## Labeo rohita ROHU_011969 [Heparan sulfate]-glucosamine N-sulfotransferase

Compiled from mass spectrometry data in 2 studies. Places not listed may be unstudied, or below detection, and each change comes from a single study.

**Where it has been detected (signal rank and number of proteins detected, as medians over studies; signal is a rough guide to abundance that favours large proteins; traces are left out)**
intestine  no. 480 of 2000 (1 study)
kidney (Labeo rohita with Edwardsiella tarda)  no. 290 of 660 (1 study)
kidney  no. 530 of 820 (1 study)